== Apom (Apolipoprotein M) in Rattus norvegicus [P14630] ==

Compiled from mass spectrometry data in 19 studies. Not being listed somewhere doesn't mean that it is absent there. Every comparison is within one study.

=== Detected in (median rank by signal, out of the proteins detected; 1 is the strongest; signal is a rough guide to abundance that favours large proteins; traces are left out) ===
• urine  rank 120 of 1900 (1 study)
• blood plasma  rank 83 of 230 (3 studies, 47 to 110)
• cerebrospinal fluid  rank 350 of 990 (1 study)
• blood  rank 550 of 1400 (1 study)
• heart left ventricle  rank 1500 of 3900 (1 study)
• heart  rank 2100 of 4500 (6 studies, 1100 to 4000)
• liver  rank 2100 of 3500 (5 studies, 1400 to 2500)
• right atrium  rank 3100 of 5700 (1 study)
• left atrium  rank 3200 of 5600 (1 study)
• right ventricle  rank 3300 of 5300 (1 study)
• left ventricle  rank 3400 of 5400 (1 study)
• neurointermediate lobe of pituitary  rank 4700 of 7000 (1 study)

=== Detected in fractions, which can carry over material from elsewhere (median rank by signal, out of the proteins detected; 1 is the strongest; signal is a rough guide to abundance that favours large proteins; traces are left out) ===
• liver, microsomes  rank 1400 of 5400 (1 study)

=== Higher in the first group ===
• 3 h after oleic acid vs before treatment — lung tissue of rats — 2x (n=3)
• 6 h after oleic acid vs before treatment — lung tissue of rats — 2.7x (n=3)